Title: SCO1073 Hydrogenase in Streptomyces coelicolor [Q9K426]

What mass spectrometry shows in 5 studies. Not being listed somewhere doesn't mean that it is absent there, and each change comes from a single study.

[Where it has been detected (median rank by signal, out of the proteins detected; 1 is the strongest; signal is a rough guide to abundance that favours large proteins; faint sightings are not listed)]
cultured cells	rank 660 of 1800 (3 studies, 290 to 660)

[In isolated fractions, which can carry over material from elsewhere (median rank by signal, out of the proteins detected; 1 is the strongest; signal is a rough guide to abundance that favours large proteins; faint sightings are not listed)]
cultured cells, 70S ribosome fraction	rank 100 of 380 (1 study)

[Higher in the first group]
Streptomyces coelicolor colonies grown on SFM agar | strain 2H1I vs wild type | 1.5x (n=3)
Streptomyces coelicolor colonies grown on SFM agar | strain 9H1A vs wild type | 1.6x (n=3)
70S ribosome fractions from wild-type Streptomyces coelicolor A3(2) cells | tetracycline (0.25 µg/ml, 2 h) vs untreated, in wild type | 1.8x (n=4)